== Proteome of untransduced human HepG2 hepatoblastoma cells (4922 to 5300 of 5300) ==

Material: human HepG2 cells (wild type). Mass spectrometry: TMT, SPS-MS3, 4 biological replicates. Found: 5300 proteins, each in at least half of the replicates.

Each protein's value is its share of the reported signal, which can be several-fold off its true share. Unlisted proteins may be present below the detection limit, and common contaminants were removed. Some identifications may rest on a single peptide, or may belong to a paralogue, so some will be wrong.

RBM15B (Putative RNA-binding protein 15B): 7.5 ppm; HNRNPA1L3 (Heterogeneous nuclear ribonucleoprotein A1-like 3): 7.5 ppm; GPAM (Glycerol-3-phosphate acyltransferase 1, mitochondrial): 7.4 ppm; NCOR2 (Nuclear receptor corepressor 2): 7.4 ppm; NDUFB1 (NADH dehydrogenase [ubiquinone] 1 beta subcomplex subunit 1): 7.4 ppm; UBQLN1 (Ubiquilin-1): 7.4 ppm; ERI3 (ERI1 exoribonuclease 3): 7.4 ppm; HABP4 (Intracellular hyaluronan-binding protein 4): 7.4 ppm; PLPP6 (Polyisoprenoid diphosphate/phosphate phosphohydrolase PLPP6): 7.4 ppm; HDDC3 (Guanosine-3',5'-bis(diphosphate) 3'-pyrophosphohydrolase MESH1): 7.4 ppm; POMP (Proteasome maturation protein): 7.4 ppm; FCF1 (rRNA-processing protein FCF1 homolog): 7.4 ppm.
PRPF39 (Pre-mRNA-processing factor 39): 7.4 ppm; UPF3B (Regulator of nonsense transcripts 3B): 7.3 ppm; DNAJC17 (DnaJ homolog subfamily C member 17): 7.3 ppm; EHBP1L1 (EH domain-binding protein 1-like protein 1): 7.3 ppm; GGT7 (Glutathione hydrolase 7): 7.3 ppm; POSTN (Periostin): 7.2 ppm; UBR3 (E3 ubiquitin-protein ligase UBR3): 7.2 ppm; OFD1 (Centriole and centriolar satellite protein OFD1): 7.2 ppm; DHX40 (Probable ATP-dependent RNA helicase DHX40): 7.2 ppm; RAD9A (Cell cycle checkpoint control protein RAD9A): 7.2 ppm; MED18 (Mediator of RNA polymerase II transcription subunit 18): 7.2 ppm; CYTH1 (Cytohesin-1): 7.2 ppm.
HAX1 (HCLS1-associated protein X-1): 7.2 ppm; NSUN3 (tRNA (cytosine(34)-C(5))-methyltransferase, mitochondrial): 7.2 ppm; CUL9 (Cullin-9): 7.2 ppm; ACSL6 (Long-chain-fatty-acid--CoA ligase 6): 7.1 ppm; SLMAP (Sarcolemmal membrane-associated protein): 7.1 ppm; PLA2G12B (Group XIIB secretory phospholipase A2-like protein): 7.1 ppm; SCFD2 (Sec1 family domain-containing protein 2): 7.1 ppm; NTMT1 (N-terminal Xaa-Pro-Lys N-methyltransferase 1): 7.1 ppm; UBE4B (Ubiquitin conjugation factor E4 B): 7.1 ppm; TENT5A (Terminal nucleotidyltransferase 5A): 7.1 ppm; CD7 (T-cell antigen CD7): 7.1 ppm; MAF1 (Repressor of RNA polymerase III transcription MAF1 homolog): 7.1 ppm.
RUFY1 (RUN and FYVE domain-containing protein 1): 7 ppm; GFER (FAD-linked sulfhydryl oxidase ALR): 7 ppm; MRPL10 (Large ribosomal subunit protein uL10m): 7 ppm; UBE2B (Ubiquitin-conjugating enzyme E2 B): 7 ppm; PPP1R18 (Phostensin): 7 ppm; RIOK1 (Serine/threonine-protein kinase RIO1): 7 ppm; BABAM1 (BRISC and BRCA1-A complex member 1): 7 ppm; PALLD (Palladin): 6.9 ppm; PRKD2 (Serine/threonine-protein kinase D2): 6.9 ppm; EPB41L5 (Band 4.1-like protein 5): 6.9 ppm; NTHL1 (Endonuclease III-like protein 1): 6.9 ppm; PALM3 (Paralemmin-3): 6.8 ppm.
PDSS2 (All trans-polyprenyl-diphosphate synthase PDSS2): 6.8 ppm; TDP1 (Tyrosyl-DNA phosphodiesterase 1): 6.8 ppm; CLEC16A (Protein CLEC16A): 6.8 ppm; EPM2AIP1 (EPM2A-interacting protein 1): 6.7 ppm; MFSD5 (Molybdate-anion transporter): 6.7 ppm; ZDHHC20 (Palmitoyltransferase ZDHHC20): 6.7 ppm; CCDC91 (Coiled-coil domain-containing protein 91): 6.7 ppm; IFIT1 (Antiviral innate immune response effector IFIT1): 6.7 ppm; TSSC4 (U5 small nuclear ribonucleoprotein TSSC4): 6.7 ppm; INTS5 (Integrator complex subunit 5): 6.7 ppm; REPIN1 (DNA-binding protein REPIN1): 6.7 ppm; TMCC1 (Transmembrane and coiled-coil domains protein 1): 6.7 ppm.
TRPS1 (Zinc finger transcription factor Trps1): 6.7 ppm; YRDC (Threonylcarbamoyl-AMP synthase): 6.7 ppm; NRDE2 (Nuclear exosome regulator NRDE2): 6.7 ppm; DDO (D-aspartate oxidase): 6.7 ppm; STRN (Striatin): 6.6 ppm; NLE1 (Notchless protein homolog 1): 6.6 ppm; TENT4B (Terminal nucleotidyltransferase 4B): 6.6 ppm; GIT2 (ARF GTPase-activating protein GIT2): 6.6 ppm; CHCHD2 (Coiled-coil-helix-coiled-coil-helix domain-containing protein 2): 6.6 ppm; CDCA3 (Cell division cycle-associated protein 3): 6.6 ppm; STARD13 (StAR-related lipid transfer protein 13): 6.5 ppm; RSL24D1 (Probable ribosome biogenesis protein RLP24): 6.5 ppm.
SHFL (Shiftless antiviral inhibitor of ribosomal frameshifting protein): 6.5 ppm; PPIL3 (Peptidyl-prolyl cis-trans isomerase-like 3): 6.5 ppm; IMMP2L (Mitochondrial inner membrane protease subunit 2): 6.5 ppm; UBE2D4 (Ubiquitin-conjugating enzyme E2 D4): 6.5 ppm; DNA2 (DNA replication ATP-dependent helicase/nuclease DNA2): 6.5 ppm; SMPD1 (Sphingomyelin phosphodiesterase): 6.5 ppm; PAQR7 (Membrane progestin receptor alpha): 6.5 ppm; TIMM8A (Mitochondrial import inner membrane translocase subunit Tim8 A): 6.5 ppm; GPRC5C (G-protein coupled receptor family C group 5 member C): 6.4 ppm; ARF5 (ADP-ribosylation factor 5): 6.4 ppm; RPS6KB1 (Ribosomal protein S6 kinase beta-1): 6.4 ppm; UNC13D (Protein unc-13 homolog D): 6.4 ppm.
FOXO3 (Forkhead box protein O3): 6.3 ppm; NUDT4 (Diphosphoinositol polyphosphate phosphohydrolase 2): 6.3 ppm; AGAP3 (Arf-GAP with GTPase, ANK repeat and PH domain-containing protein 3): 6.3 ppm; UBE2F (NEDD8-conjugating enzyme UBE2F): 6.3 ppm; PARP10 (Protein mono-ADP-ribosyltransferase PARP10): 6.3 ppm; BSN (Protein bassoon): 6.3 ppm; WDR25 (WD repeat-containing protein 25): 6.3 ppm; SEC14L1 (SEC14-like protein 1): 6.3 ppm; SNX17 (Sorting nexin-17): 6.3 ppm; CA9 (Carbonic anhydrase 9): 6.2 ppm; TXNRD3 (Thioredoxin reductase 3): 6.2 ppm; PLEKHA2 (Pleckstrin homology domain-containing family A member 2): 6.2 ppm.
KDM6A (Lysine-specific demethylase 6A): 6.2 ppm; KANK3 (KN motif and ankyrin repeat domain-containing protein 3): 6.1 ppm; SNRPD1 (Small nuclear ribonucleoprotein Sm D1): 6.1 ppm; DPY19L3 (Protein C-mannosyl-transferase DPY19L3): 6.1 ppm; TIMP3 (Metalloproteinase inhibitor 3): 6.1 ppm; SFSWAP (Splicing factor, suppressor of white-apricot homolog): 6 ppm; SLC25A22 (Mitochondrial glutamate carrier 1): 6 ppm; IFITM3 (Interferon-induced transmembrane protein 3): 6 ppm; CARD8 (Caspase recruitment domain-containing protein 8): 6 ppm; NPTN (Neuroplastin): 6 ppm; PRODH2 (Hydroxyproline dehydrogenase): 6 ppm; INTS14 (Integrator complex subunit 14): 5.9 ppm.
ARID3B (AT-rich interactive domain-containing protein 3B): 5.9 ppm; CHURC1 (Protein Churchill): 5.9 ppm; FUT11 (GDP-fucose protein O-fucosyltransferase 4): 5.9 ppm; TPRN (Taperin): 5.9 ppm; PMM1 (Phosphomannomutase 1): 5.9 ppm; SIGMAR1 (Sigma non-opioid intracellular receptor 1): 5.8 ppm; NUMB (Protein numb homolog): 5.8 ppm; BAK1 (Bcl-2 homologous antagonist/killer): 5.8 ppm; TAF6L (TAF6-like RNA polymerase II p300/CBP-associated factor-associated factor 65 kDa subunit 6L): 5.8 ppm; TMEM128 (Transmembrane protein 128): 5.8 ppm; BCKDHB (2-oxoisovalerate dehydrogenase subunit beta, mitochondrial): 5.8 ppm; KANSL3 (KAT8 regulatory NSL complex subunit 3): 5.8 ppm.
POLA2 (DNA polymerase alpha subunit B): 5.8 ppm; CCNT2 (Cyclin-T2): 5.7 ppm; BOD1 (Biorientation of chromosomes in cell division protein 1): 5.7 ppm; NKRF (NF-kappa-B-repressing factor): 5.7 ppm; KAT5 (Histone acetyltransferase KAT5): 5.7 ppm; FGGY (FGGY carbohydrate kinase domain-containing protein): 5.7 ppm; RAD51C (DNA repair protein RAD51 homolog 3): 5.6 ppm; BABAM2 (BRISC and BRCA1-A complex member 2): 5.6 ppm; DSN1 (Kinetochore-associated protein DSN1 homolog): 5.6 ppm; ALKBH7 (Alpha-ketoglutarate-dependent dioxygenase alkB homolog 7, mitochondrial): 5.6 ppm; SERPINA6 (Corticosteroid-binding globulin): 5.6 ppm; GOSR2 (Golgi SNAP receptor complex member 2): 5.6 ppm.
F5 (Coagulation factor V): 5.6 ppm; MIF4GD (MIF4G domain-containing protein): 5.6 ppm; GPX3 (Glutathione peroxidase 3): 5.6 ppm; PITPNA (Phosphatidylinositol transfer protein alpha isoform): 5.6 ppm; CMC2 (COX assembly mitochondrial protein 2 homolog): 5.6 ppm; CSNK1G3 (Casein kinase I isoform gamma-3): 5.6 ppm; MRPL42 (Large ribosomal subunit protein mL42): 5.5 ppm; PIGG (GPI ethanolamine phosphate transferase 2, catalytic subunit): 5.5 ppm; MYO10 (Unconventional myosin-X): 5.5 ppm; CPLX2 (Complexin-2): 5.5 ppm; MYBL2 (Myb-related protein B): 5.5 ppm; AGA (N(4)-(beta-N-acetylglucosaminyl)-L-asparaginase): 5.5 ppm.
FTSJ1 (tRNA (cytidine(32)/guanosine(34)-2'-O)-methyltransferase): 5.5 ppm; MTG1 (Mitochondrial ribosome-associated GTPase 1): 5.5 ppm; DDX49 (Probable ATP-dependent RNA helicase DDX49): 5.4 ppm; AP5S1 (AP-5 complex subunit sigma-1): 5.4 ppm; SLC12A9 (Solute carrier family 12 member 9): 5.4 ppm; APH1A (Gamma-secretase subunit APH-1A): 5.4 ppm; ARL6IP5 (PRA1 family protein 3): 5.3 ppm; KCTD7 (BTB/POZ domain-containing protein KCTD7): 5.3 ppm; ORMDL2 (ORM1-like protein 2): 5.3 ppm; COX7A2 (Cytochrome c oxidase subunit 7A2, mitochondrial): 5.3 ppm; SMN1 (Survival motor neuron protein): 5.3 ppm; NMI (N-myc-interactor): 5.3 ppm.
BRD3 (Bromodomain-containing protein 3): 5.3 ppm; SOX5 (Transcription factor SOX-5): 5.3 ppm; ZCCHC14 (Zinc finger CCHC domain-containing protein 14): 5.3 ppm; ADCY9 (Adenylate cyclase type 9): 5.3 ppm; OSBPL9 (Oxysterol-binding protein-related protein 9): 5.3 ppm; EHMT1 (Histone-lysine N-methyltransferase EHMT1): 5.3 ppm; ZFYVE26 (Zinc finger FYVE domain-containing protein 26): 5.3 ppm; FKRP (Ribitol 5-phosphate transferase FKRP): 5.3 ppm; TNFRSF10B (Tumor necrosis factor receptor superfamily member 10B): 5.3 ppm; USE1 (Vesicle transport protein USE1): 5.2 ppm; ENDOG (Endonuclease G, mitochondrial): 5.2 ppm; MIA2 (Melanoma inhibitory activity protein 2): 5.2 ppm.
NXT1 (NTF2-related export protein 1): 5.1 ppm; KDM4B (Lysine-specific demethylase 4B): 5.1 ppm; BLTP3A (Bridge-like lipid transfer protein family member 3A): 5.1 ppm; DNAJB4 (DnaJ homolog subfamily B member 4): 5.1 ppm; PJA2 (E3 ubiquitin-protein ligase Praja-2): 5.1 ppm; TBC1D7 (TBC1 domain family member 7): 5.1 ppm; CACUL1 (CDK2-associated and cullin domain-containing protein 1): 5 ppm; RAD54L (DNA repair and recombination protein RAD54-like): 5 ppm; SYPL1 (Synaptophysin-like protein 1): 5 ppm; ZNF652 (Zinc finger protein 652): 5 ppm; BCL2L12 (Bcl-2-like protein 12): 5 ppm; CDC40 (Pre-mRNA-processing factor 17): 5 ppm.
SLC27A3 (Long-chain fatty acid transport protein 3): 5 ppm; MBTPS1 (Membrane-bound transcription factor site-1 protease): 5 ppm; BSDC1 (BSD domain-containing protein 1): 4.9 ppm; TRIO (Triple functional domain protein): 4.9 ppm; TXN2 (Thioredoxin, mitochondrial): 4.9 ppm; SLX4 (Structure-specific endonuclease subunit SLX4): 4.9 ppm; PTGFRN (Prostaglandin F2 receptor negative regulator): 4.9 ppm; TTR (Transthyretin): 4.9 ppm; FASTKD1 (FAST kinase domain-containing protein 1, mitochondrial): 4.9 ppm; ABHD13 (Protein ABHD13): 4.9 ppm; PPP1R11 (E3 ubiquitin-protein ligase PPP1R11): 4.9 ppm; BOK (Bcl-2-related ovarian killer protein): 4.9 ppm.
VPS39 (Vam6/Vps39-like protein): 4.9 ppm; TCP11L1 (T-complex protein 11-like protein 1): 4.8 ppm; INTS4 (Integrator complex subunit 4): 4.8 ppm; SLC6A6 (Sodium- and chloride-dependent taurine transporter): 4.8 ppm; KCTD5 (BTB/POZ domain-containing protein KCTD5): 4.8 ppm; PSMG3 (Proteasome assembly chaperone 3): 4.8 ppm; PCNT (Pericentrin): 4.8 ppm; KLHDC2 (Kelch domain-containing protein 2): 4.8 ppm; LRG1 (Leucine-rich alpha-2-glycoprotein): 4.8 ppm; CD9 (CD9 antigen): 4.8 ppm; TIMM21 (Mitochondrial import inner membrane translocase subunit Tim21): 4.8 ppm; CARD19 (Caspase recruitment domain-containing protein 19): 4.8 ppm.
NDUFAF8 (NADH dehydrogenase [ubiquinone] 1 alpha subcomplex assembly factor 8): 4.8 ppm; RSBN1 (Lysine-specific demethylase 9): 4.8 ppm; THOC7 (THO complex subunit 7): 4.7 ppm; NGRN (Neugrin): 4.7 ppm; STXBP4 (Syntaxin-binding protein 4): 4.7 ppm; C11orf52 (Uncharacterized protein C11orf52): 4.7 ppm; C2orf72 (Uncharacterized protein C2orf72): 4.7 ppm; BCL7C (B-cell CLL/lymphoma 7 protein family member C): 4.7 ppm; RNF149 (E3 ubiquitin-protein ligase RNF149): 4.7 ppm; AP5M1 (AP-5 complex subunit mu-1): 4.7 ppm; TMEM115 (Transmembrane protein 115): 4.7 ppm; TRMT6 (tRNA (adenine(58)-N(1))-methyltransferase non-catalytic subunit TRM6): 4.7 ppm.
EYA3 (Protein phosphatase EYA3): 4.6 ppm; ZNF460 (Zinc finger protein 460): 4.6 ppm; INPP4A (Inositol polyphosphate-4-phosphatase type I A): 4.6 ppm; ERCC4 (DNA repair endonuclease XPF): 4.6 ppm; PLEKHJ1 (Pleckstrin homology domain-containing family J member 1): 4.6 ppm; PIEZO1 (Piezo-type mechanosensitive ion channel component 1): 4.6 ppm; ADCY6 (Adenylate cyclase type 6): 4.6 ppm; B3GLCT (Beta-1,3-glucosyltransferase): 4.6 ppm; VLDLR (Very low-density lipoprotein receptor): 4.6 ppm; SENP5 (Sentrin-specific protease 5): 4.6 ppm; LRRC8A (Volume-regulated anion channel subunit LRRC8A): 4.5 ppm; GUCD1 (Protein GUCD1): 4.5 ppm.
TSC1 (Hamartin): 4.5 ppm; FBXO3 (F-box only protein 3): 4.5 ppm; DTL (Denticleless protein homolog): 4.5 ppm; ATP9B (Probable phospholipid-transporting ATPase IIB): 4.5 ppm; ARL6IP6 (ADP-ribosylation factor-like protein 6-interacting protein 6): 4.5 ppm; ANAPC16 (Anaphase-promoting complex subunit 16): 4.5 ppm; ABCB6 (ATP-binding cassette sub-family B member 6): 4.5 ppm; KLF16 (Krueppel-like factor 16): 4.5 ppm; NF1 (Neurofibromin): 4.5 ppm; CRIM1 (Cysteine-rich motor neuron 1 protein): 4.4 ppm; PPP2R5E (Serine/threonine-protein phosphatase 2A 56 kDa regulatory subunit epsilon isoform): 4.4 ppm; DOCK6 (Dedicator of cytokinesis protein 6): 4.4 ppm.
MTSS2 (Protein MTSS 2): 4.4 ppm; NOL8 (Nucleolar protein 8): 4.4 ppm; SIMC1 (SUMO-interacting motif-containing protein 1): 4.4 ppm; PLS1 (Plastin-1): 4.4 ppm; GNPDA2 (Glucosamine-6-phosphate deaminase 2): 4.4 ppm; PEX11B (Peroxisomal membrane protein 11B): 4.4 ppm; HSPBAP1 (HSPB1-associated protein 1): 4.4 ppm; SFT2D3 (Vesicle transport protein SFT2C): 4.4 ppm; FAM133A (Protein FAM133A): 4.4 ppm; NFYB (Nuclear transcription factor Y subunit beta): 4.4 ppm; RAI1 (Retinoic acid-induced protein 1): 4.4 ppm; GNG7 (Guanine nucleotide-binding protein G(I)/G(S)/G(O) subunit gamma-7): 4.3 ppm.
ATP2C1 (Calcium-transporting ATPase type 2C member 1): 4.3 ppm; PI4K2B (Phosphatidylinositol 4-kinase type 2-beta): 4.3 ppm; TRPV2 (Transient receptor potential cation channel subfamily V member 2): 4.3 ppm; NRBP1 (Nuclear receptor-binding protein): 4.3 ppm; YTHDF2 (YTH domain-containing family protein 2): 4.3 ppm; POLG2 (DNA polymerase subunit gamma-2): 4.3 ppm; CASTOR2 (Cytosolic arginine sensor for mTORC1 subunit 2): 4.2 ppm; COMMD1 (COMM domain-containing protein 1): 4.2 ppm; NR6A1 (Nuclear receptor subfamily 6 group A member 1): 4.2 ppm; TMCO6 (Transmembrane and coiled-coil domain-containing protein 6): 4.2 ppm; TAF9 (Transcription initiation factor TFIID subunit 9): 4.2 ppm; HPX (Hemopexin): 4.2 ppm.
YIF1B (Protein YIF1B): 4.2 ppm; USP30 (Ubiquitin carboxyl-terminal hydrolase 30): 4.2 ppm; ALAS1 (5-aminolevulinate synthase, non-specific, mitochondrial): 4.2 ppm; FHL1 (Four and a half LIM domains protein 1): 4.2 ppm; ARHGAP26 (Rho GTPase-activating protein 26): 4.1 ppm; PDLIM2 (PDZ and LIM domain protein 2): 4.1 ppm; RAB33A (Ras-related protein Rab-33A): 4.1 ppm; DLX6 (Homeobox protein DLX-6): 4.1 ppm; NKIRAS2 (NF-kappa-B inhibitor-interacting Ras-like protein 2): 4.1 ppm; SMG9 (Nonsense-mediated mRNA decay factor SMG9): 4.1 ppm; HEATR6 (HEAT repeat-containing protein 6): 4.1 ppm; TOX3 (TOX high mobility group box family member 3): 4.1 ppm.
CFH (Complement factor H): 4.1 ppm; VWA5A (von Willebrand factor A domain-containing protein 5A): 4 ppm; EIF4EBP1 (Eukaryotic translation initiation factor 4E-binding protein 1): 4 ppm; AVL9 (Late secretory pathway protein AVL9 homolog): 4 ppm; NAGLU (Alpha-N-acetylglucosaminidase): 4 ppm; INTS7 (Integrator complex subunit 7): 4 ppm; LRRC58 (Leucine-rich repeat-containing protein 58): 3.9 ppm; S100P (Protein S100-P): 3.9 ppm; TNFRSF12A (Tumor necrosis factor receptor superfamily member 12A): 3.9 ppm; PDSS1 (All trans-polyprenyl-diphosphate synthase PDSS1): 3.9 ppm; POLR1D (DNA-directed RNA polymerases I and III subunit RPAC2): 3.9 ppm; ZFAND3 (AN1-type zinc finger protein 3): 3.9 ppm.
PAK4 (Serine/threonine-protein kinase PAK 4): 3.9 ppm; POLR3K (DNA-directed RNA polymerase III subunit RPC10): 3.9 ppm; CRBN (Protein cereblon): 3.9 ppm; CENPB (Major centromere autoantigen B): 3.9 ppm; LSM8 (U6 snRNA-associated Sm-like protein LSm8): 3.9 ppm; CETN3 (Centrin-3): 3.8 ppm; MYO19 (Unconventional myosin-XIX): 3.8 ppm; ESPN (Espin): 3.8 ppm; TANC1 (Protein TANC1): 3.8 ppm; KDM2B (Lysine-specific demethylase 2B): 3.8 ppm; GPX8 (Probable glutathione peroxidase 8): 3.8 ppm; PPT2 (Lysosomal thioesterase PPT2): 3.8 ppm.
STARD7 (StAR-related lipid transfer protein 7, mitochondrial): 3.8 ppm; OR5AC2 (Olfactory receptor 5AC2): 3.8 ppm; RNF187 (E3 ubiquitin-protein ligase RNF187): 3.8 ppm; AMMECR1L (AMMECR1-like protein): 3.8 ppm; MBOAT7 (Membrane-bound acylglycerophosphatidylinositol O-acyltransferase MBOAT7): 3.8 ppm; ESRP2 (Epithelial splicing regulatory protein 2): 3.8 ppm; CDC42EP4 (Cdc42 effector protein 4): 3.8 ppm; SRGAP2 (SLIT-ROBO Rho GTPase-activating protein 2): 3.7 ppm; MXRA8 (Matrix remodeling-associated protein 8): 3.7 ppm; GDE1 (Glycerophosphodiester phosphodiesterase 1): 3.7 ppm; DTX3L (E3 ubiquitin-protein ligase DTX3L): 3.7 ppm; OSBPL2 (Oxysterol-binding protein-related protein 2): 3.7 ppm.
MED23 (Mediator of RNA polymerase II transcription subunit 23): 3.7 ppm; E2F4 (Transcription factor E2F4): 3.7 ppm; ETFRF1 (Electron transfer flavoprotein regulatory factor 1): 3.7 ppm; LETMD1 (LETM1 domain-containing protein 1): 3.7 ppm; TAF7 (Transcription initiation factor TFIID subunit 7): 3.7 ppm; RWDD4 (RWD domain-containing protein 4): 3.6 ppm; SH3GLB2 (Endophilin-B2): 3.6 ppm; DRAP1 (Dr1-associated corepressor): 3.6 ppm; GLB1L (Beta-galactosidase-1-like protein): 3.6 ppm; GINM1 (Glycoprotein integral membrane protein 1): 3.6 ppm; LOXL4 (Lysyl oxidase homolog 4): 3.6 ppm; B4GALT1 (Beta-1,4-galactosyltransferase 1): 3.5 ppm.
B3GALNT2 (UDP-GalNAc:beta-1,3-N-acetylgalactosaminyltransferase 2): 3.5 ppm; CUTC (Copper homeostasis protein cutC homolog): 3.5 ppm; VRK2 (Serine/threonine-protein kinase VRK2): 3.5 ppm; USP22 (Ubiquitin carboxyl-terminal hydrolase 22): 3.5 ppm; NADK2 (NAD kinase 2, mitochondrial): 3.5 ppm; TYW5 (tRNA wybutosine-synthesizing protein 5): 3.5 ppm; ZNF24 (Zinc finger protein 24): 3.5 ppm; INPPL1 (Phosphatidylinositol 3,4,5-trisphosphate 5-phosphatase 2): 3.5 ppm; B3GNT2 (N-acetyllactosaminide beta-1,3-N-acetylglucosaminyltransferase 2): 3.5 ppm; SPIN1 (Spindlin-1): 3.4 ppm; CGGBP1 (CGG triplet repeat-binding protein 1): 3.4 ppm; AMDHD2 (N-acetylglucosamine-6-phosphate deacetylase): 3.4 ppm.
DENND1A (DENN domain-containing protein 1A): 3.4 ppm; MYO9B (Unconventional myosin-IXb): 3.4 ppm; LCOR (Ligand-dependent corepressor): 3.4 ppm; SELENOH (Selenoprotein H): 3.4 ppm; ITIH1 (Inter-alpha-trypsin inhibitor heavy chain H1): 3.4 ppm; CARMIL1 (F-actin-uncapping protein LRRC16A): 3.4 ppm; ZFC3H1 (Zinc finger C3H1 domain-containing protein): 3.3 ppm; MINK1 (Misshapen-like kinase 1): 3.3 ppm; SERINC1 (Serine incorporator 1): 3.3 ppm; CHD1 (Chromodomain-helicase-DNA-binding protein 1): 3.2 ppm; ABHD17B (Alpha/beta hydrolase domain-containing protein 17B): 3.2 ppm; CENPN (Centromere protein N): 3.2 ppm.
NAGA (Alpha-N-acetylgalactosaminidase): 3.2 ppm; KAT6B (Histone acetyltransferase KAT6B): 3.2 ppm; C15orf40 (UPF0235 protein C15orf40): 3.2 ppm; RUSF1 (RUS family member 1): 3.2 ppm; SLC17A9 (Voltage-gated purine nucleotide uniporter SLC17A9): 3.2 ppm; MCM8 (DNA helicase MCM8): 3.2 ppm; F13A1 (Coagulation factor XIII A chain): 3.1 ppm; MTFMT (Methionyl-tRNA formyltransferase, mitochondrial): 3.1 ppm; RNF123 (E3 ubiquitin-protein ligase RNF123): 3.1 ppm; POLG (DNA polymerase subunit gamma-1): 3.1 ppm; GOLPH3L (Golgi phosphoprotein 3-like): 3.1 ppm; MRM1 (rRNA methyltransferase 1, mitochondrial): 3.1 ppm.
GCC1 (GRIP and coiled-coil domain-containing protein 1): 3 ppm; IBA57 (Iron-sulfur cluster assembly factor IBA57, mitochondrial): 3 ppm; IVNS1ABP (Influenza virus NS1A-binding protein): 3 ppm; CXXC1 (CXXC-type zinc finger protein 1): 2.9 ppm; TAB1 (TGF-beta-activated kinase 1 and MAP3K7-binding protein 1): 2.9 ppm; CUX1 (Protein CASP): 2.9 ppm; MPHOSPH8 (M-phase phosphoprotein 8): 2.9 ppm; CDHR2 (Cadherin-related family member 2): 2.8 ppm; PLCB1 (1-phosphatidylinositol 4,5-bisphosphate phosphodiesterase beta-1): 2.8 ppm; AOC3 (Amine oxidase [copper-containing] 3): 2.8 ppm; SLC35A3 (UDP-N-acetylglucosamine transporter): 2.7 ppm; MEAK7 (MTOR-associated protein MEAK7): 2.7 ppm.
MAPK12 (Mitogen-activated protein kinase 12): 2.6 ppm; NPTXR (Neuronal pentraxin receptor): 2.4 ppm; BCKDHA (2-oxoisovalerate dehydrogenase subunit alpha, mitochondrial): 2.1 ppm; SKA1 (SKA complex subunit 1): 1.5 ppm; PVR (Poliovirus receptor): 1.5 ppm; PLA2G2A (Phospholipase A2, membrane associated): 1.3 ppm; CCND1 (G1/S-specific cyclin-D1): 1.2 ppm.